## Homo sapiens MRPL32 (Large ribosomal subunit protein bL32m) [Q9BYC8] (entries 1 to 174 of 349)

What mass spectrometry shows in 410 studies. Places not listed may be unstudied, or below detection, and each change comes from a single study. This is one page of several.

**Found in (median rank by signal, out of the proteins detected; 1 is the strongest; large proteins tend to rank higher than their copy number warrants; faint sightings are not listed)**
  SK-MEL-239 cells  no. 1400 of 4700 (1 study)
  bone marrow plasma cells  no. 1200 of 3900 (1 study)
  microglia  no. 1900 of 7200 (1 study)
  EBC-1 cells  no. 2000 of 7100 (1 study)
  induced hepatocytes  no. 1800 of 5900 (1 study)
  HaCaT cells (Homo sapiens with Human alphaherpesvirus 1)  no. 1800 of 5800 (1 study)
  OV231 cells  no. 2200 of 7200 (1 study)
  Huh7 cells (Homo sapiens with Severe acute respiratory syndrome coronavirus 2)  no. 2300 of 7600 (1 study)
  HSC-6 cells  no. 1600 of 3200 (1 study)
  hepatocytes  no. 2100 of 5200 (1 study)
  THP-1 cells  no. 2300 of 6100 (3 studies, 1000 to 3400)
  293T cells  no. 2500 of 7600 (1 study)
  293T cells (Homo sapiens with Severe acute respiratory syndrome coronavirus 2)  no. 2600 of 7600 (1 study)
  bladder cancer cell lines  no. 2100 of 4900 (1 study)
  embryonic stem cells  no. 2700 of 8100 (4 studies, 1900 to 4300)
  OCI cells  no. 1600 of 2600 (1 study)
  SW620 cells  no. 2700 of 7900 (1 study)
  Kasumi-1 cells  no. 1700 of 3000 (1 study)
  MV4-11 cells  no. 2400 of 5900 (4 studies, 1500 to 5800)
  kidney organoids  no. 1800 of 3500 (1 study)
  BT40 cells  no. 2100 of 4600 (1 study)
  SW1990 cells  no. 2600 of 7000 (1 study)
  iPSC-derived neurons  no. 2700 of 7400 (4 studies, 2200 to 5800)
  HEK293T cells (Homo sapiens with Severe acute respiratory syndrome coronavirus 2)  no. 2300 of 5200 (1 study)
  RCC4 cells  no. 2500 of 6300 (1 study)
  proximal tubular epithelial cells  no. 2500 of 6400 (1 study)
  QH cells  no. 2000 of 3500 (1 study)
  SK-N-SH cells (Homo sapiens with Severe acute respiratory syndrome coronavirus 2)  no. 2300 of 4600 (1 study)
  gastric cancer cell lines  no. 2900 of 7500 (1 study)
  HK-2 cells (Homo sapiens with Severe acute respiratory syndrome coronavirus 2)  no. 2200 of 4300 (1 study)
  SCC-25 cells  no. 2000 of 3300 (1 study)
  mammary xenograft tumor (Homo sapiens with Mus musculus)  no. 3100 of 8100 (1 study)
  cancer cell lines  no. 2900 of 7300 (1 study)
  prostate cancer cells  no. 3200 of 8400 (2 studies, 2900 to 3400)
  colon organoids  no. 2900 of 6800 (1 study)
  coronary artery endothelial cells  no. 1900 of 3100 (1 study)
  MDA-MB-468 cells  no. 3000 of 7400 (2 studies, 2200 to 3900)
  AMO-1 cells  no. 2600 of 5300 (1 study)
  HT-1080 cells  no. 2900 of 6600 (4 studies, 2100 to 5200)
  Calu-3 cells  no. 3100 of 7400 (2 studies, 2600 to 3600)
  cardiac organoids  no. 2600 of 5200 (2 studies, 2500 to 2700)
  NCI-H292 cells  no. 2800 of 6000 (1 study)
  mesenchymal stem cells  no. 3100 of 7500 (1 study)
  HPAC cells  no. 2800 of 6100 (1 study)
  CuFi-5 cells  no. 2200 of 3700 (1 study)
  A549-ACE2 cells (Homo sapiens with Severe acute respiratory syndrome-related coronavirus)  no. 2800 of 5700 (1 study)
  N/TERT-1 keratinocytes  no. 3100 of 6900 (1 study)
  SK-OV-3 cells  no. 2300 of 3900 (1 study)
  Ishikawa cells  no. 3000 of 6800 (1 study)
  LS180 cells  no. 3800 of 11000 (1 study)
  SU.86.86 cells  no. 3300 of 7900 (1 study)
  A-498 cells  no. 3200 of 7400 (1 study)
  pancreatic cancer cells  no. 2600 of 5100 (2 studies, 2400 to 2900)
  HUVEC-CS cells  no. 2900 of 5900 (1 study)
  induced pluripotent stem cells  no. 3300 of 7800 (11 studies, middle half 2100 to 4000)
  KYSE-270 cells  no. 3400 of 8300 (1 study)
  Calu-3 cells (Homo sapiens with Severe acute respiratory syndrome coronavirus 2)  no. 3200 of 7500 (2 studies, 2900 to 3600)
  cultured cancer cells  no. 3400 of 8300 (1 study)
  HaCaT cells  no. 3200 of 7100 (4 studies, 1400 to 5900)
  A549-hACE2 cells (Homo sapiens with Severe acute respiratory syndrome coronavirus 2)  no. 3100 of 6700 (1 study)
  prostate tumor orthograft (Homo sapiens with Mus musculus)  no. 2000 of 3000 (1 study)
  kidney tubulointerstitium  no. 3100 of 6800 (1 study)
  naive pluripotent stem cells  no. 2500 of 4300 (1 study)
  SK-N-BE(2)-C cells  no. 2600 of 4700 (1 study)
  A549-hACE2 cells  no. 3100 of 6700 (1 study)
  HCT116 cells  no. 3100 of 6500 (16 studies, middle half 2500 to 3600)
  A549 cells (Homo sapiens with Influenza A virus)  no. 3200 of 7100 (2 studies, 2700 to 3700)
  H9 embryonic stem cells  no. 2600 of 4600 (1 study)
  HEK293T cells  no. 3200 of 7000 (18 studies, middle half 2100 to 5000)
  Hs 578T cells  no. 2900 of 5600 (2 studies, 2500 to 3200)
  acute myeloid leukemia cells  no. 2500 of 4300 (1 study)
  patient-derived tumoroids  no. 3100 of 6600 (1 study)
  MDA-MB-231 cells  no. 2900 of 5700 (9 studies, middle half 2500 to 3600)
  teratoma  no. 2300 of 3400 (1 study)
  lung microvascular endothelial cells  no. 2600 of 4600 (1 study)
  Caco-2 cells (Homo sapiens with Severe acute respiratory syndrome coronavirus 2)  no. 3000 of 5900 (2 studies, 2800 to 3200)
  SK-N-BE(2) cells (Homo sapiens with Human alphaherpesvirus 3)  no. 2900 of 5600 (1 study)
  NCI-H1975 cells  no. 3500 of 7900 (1 study)
  AC16 cells (Homo sapiens with Severe acute respiratory syndrome coronavirus 2)  no. 2600 of 4400 (1 study)
  T-47D cells  no. 2300 of 3300 (2 studies, 2100 to 2400)
  AML cells  no. 3100 of 6000 (3 studies, 2200 to 3600)
  BE(2)-C cells  no. 3400 of 7400 (1 study)
  HEK293 cells  no. 3300 of 6800 (24 studies, middle half 2100 to 4400)
  A431 cells  no. 3200 of 6200 (2 studies, 2500 to 3800)
  MOLM-13 cells  no. 3300 of 6600 (2 studies, 890 to 5700)
  BLM cells  no. 3600 of 7700 (1 study)
  A549-ACE2 cells (Homo sapiens with Severe acute respiratory syndrome coronavirus 2)  no. 3000 of 5400 (2 studies, 2700 to 3300)
  BeWo b30 cells  no. 2600 of 4000 (1 study)
  Caco-2 cells  no. 3400 of 6800 (3 studies, 2800 to 3400)
  PEO1 cells  no. 3200 of 6300 (1 study)
  colorectal cancer organoids  no. 3300 of 6400 (1 study)
  A549 cells  no. 3500 of 7400 (11 studies, middle half 3300 to 4200)
  TT cells  no. 3700 of 8100 (1 study)
  OV81.2 cells  no. 3500 of 7200 (1 study)
  left ventricle  no. 2900 of 5000 (1 study)
  hepatic stellate cells  no. 3300 of 6400 (1 study)
  right atrium  no. 3000 of 5200 (2 studies, 2700 to 3300)
  ERα-CALUX cells  no. 2900 of 4700 (1 study)
  SNU-C5 cells (Homo sapiens with Escherichia coli)  no. 4000 of 9100 (1 study)
  HepG2 cells  no. 3600 of 7400 (14 studies, middle half 3200 to 4200)
  T cells  no. 2800 of 4400 (1 study)
  MM.1S cells  no. 3500 of 6900 (4 studies, 2000 to 4900)
  pericytes (Homo sapiens with Severe acute respiratory syndrome coronavirus 2)  no. 3400 of 6500 (1 study)
  Merkel cell carcinoma xenograft tumor (Homo sapiens with Mus musculus)  no. 4400 of 11000 (1 study)
  SK-MEL-147 cells  no. 3800 of 8000 (1 study)
  U2OS cells  no. 3600 of 7400 (7 studies, 1600 to 6400)
  SNU-C5 cells  no. 3800 of 8000 (1 study)
  Ramos cells  no. 3200 of 5500 (2 studies, 2400 to 3900)
  SUM159PT cells  no. 3200 of 5500 (1 study)
  A549 cells (Homo sapiens with Severe acute respiratory syndrome coronavirus 2)  no. 3300 of 6000 (2 studies, 3000 to 3600)
  dermal fibroblasts  no. 3300 of 6200 (2 studies, 2400 to 4300)
  head and neck squamous cell carcinoma tumor  no. 4100 of 9200 (1 study)
  JeKo-1 cells  no. 3200 of 5500 (1 study)
  OE33 cells  no. 2900 of 4600 (2 studies, 2100 to 3600)
  CD34+ hematopoietic stem/progenitor cells  no. 3600 of 7000 (1 study)
  LP-1 cells  no. 3900 of 8100 (1 study)
  THP-1 macrophages (Homo sapiens with Vaccinia virus)  no. 3600 of 7200 (1 study)
  A549 cells (Homo sapiens with Simian adenovirus Y25 with Severe acute respiratory syndrome coronavirus 2)  no. 3400 of 6400 (1 study)
  K562 cells  no. 3600 of 6900 (13 studies, middle half 2700 to 4100)
  RPE-1 cells  no. 2900 of 4600 (1 study)
  Jurkat cells  no. 3900 of 7900 (4 studies, 2300 to 5800)
  PANC-1 cells  no. 3900 of 7800 (3 studies, 3700 to 5000)
  mobilized peripheral blood CD34+ cells  no. 4000 of 8300 (1 study)
  neural progenitor cells  no. 3800 of 7500 (2 studies, 2900 to 4800)
  NCI-H660 cells  no. 4300 of 9500 (1 study)
  143B cells  no. 3000 of 4500 (1 study)
  stem cell-derived cerebral organoids  no. 3300 of 5600 (1 study)
  CD8+ CAR-T cells  no. 3500 of 6400 (1 study)
  THP-1 cells (Homo sapiens with Semliki Forest virus)  no. 3100 of 4900 (1 study)
  MIA PaCa-2 cells  no. 3500 of 6100 (7 studies, 2300 to 4100)
  pericytes (Homo sapiens with Human immunodeficiency virus 1 with Severe acute respiratory syndrome coronavirus 2)  no. 3600 of 6500 (1 study)
  A549-ACE2 cells  no. 3300 of 5400 (2 studies, 3000 to 3600)
  fibroblasts  no. 3700 of 6800 (3 studies, 3000 to 4700)
  skin fibroblasts  no. 3000 of 4400 (3 studies, 2400 to 4300)
  SH-SY5Y cells  no. 3900 of 7500 (11 studies, middle half 2900 to 4100)
  HL-60 cells  no. 3300 of 5400 (3 studies, 860 to 3900)
  iPSC-derived astrocytes (Homo sapiens with JC polyomavirus)  no. 3900 of 7600 (1 study)
  HFFF-TERT fibroblasts (Homo sapiens with human cytomegalovirus)  no. 3400 of 5800 (1 study)
  KM12 cells  no. 3300 of 5500 (2 studies, 2900 to 3800)
  LNCaP AI cells  no. 3700 of 6700 (1 study)
  enteroids  no. 3600 of 6300 (1 study)
  LGG275 astrocytoma cells  no. 3300 of 5300 (1 study)
  AsPC-1 cells  no. 3800 of 6700 (1 study)
  WM239A cells  no. 3900 of 7200 (1 study)
  Huh7 cells  no. 4000 of 7500 (6 studies, 2200 to 5800)
  OCI-AML2 cells  no. 3100 of 4400 (1 study)
  leukemic stem/progenitor cells  no. 4100 of 7800 (1 study)
  LNCaP cells  no. 3700 of 6400 (4 studies, 2200 to 4000)
  pericytes  no. 3800 of 6500 (1 study)
  GAMG cells  no. 4000 of 7400 (1 study)
  left atrium  no. 3400 of 5300 (1 study)
  SK-N-BE(2) cells  no. 3800 of 6600 (2 studies, 2800 to 4800)
  peripheral blood leukemia cells  no. 3600 of 5700 (2 studies, 3400 to 3700)
  UM-UC-3 cells  no. 3400 of 5200 (1 study)
  THP-1 macrophages  no. 3500 of 5500 (3 studies, 3200 to 3800)
  DLD-1 cells  no. 4600 of 9300 (2 studies, 3700 to 5400)
  DU145 cells  no. 3700 of 6200 (2 studies, 3500 to 4000)
  iPSC-derived myoblasts  no. 3600 of 5700 (1 study)
  PSN1 cells  no. 4500 of 8900 (1 study)
  liver sinusoidal endothelial cells  no. 3900 of 6800 (1 study)
  prostate cancer organoids  no. 4000 of 7100 (1 study)
  astrocytes (Homo sapiens with Human immunodeficiency virus 1 with Severe acute respiratory syndrome coronavirus 2)  no. 3600 of 5600 (1 study)
  colorectal tumor  no. 4800 of 10000 (1 study)
  HMC3 cells  no. 4300 of 8100 (2 studies, 3600 to 5100)
  lymphoma cell lines  no. 4600 of 9100 (1 study)
  jejunal enterocytes  no. 3800 of 6200 (1 study)
  A375 cells  no. 4300 of 8000 (5 studies, 2700 to 5800)
  LS174T cells  no. 3700 of 6000 (1 study)
  RD cells  no. 4300 of 7700 (2 studies, 3100 to 5400)
  iPSC-derived astrocytes  no. 3800 of 6000 (2 studies, 3400 to 4100)
  fibroblasts (Homo sapiens with Human betaherpesvirus 5)  no. 4000 of 6900 (1 study)
  HUVEC  no. 4200 of 7500 (2 studies, 2900 to 5500)
  GSC456 glioblastoma stem cells  no. 4100 of 7000 (1 study)
  T-REx-293 cells  no. 4600 of 8900 (1 study)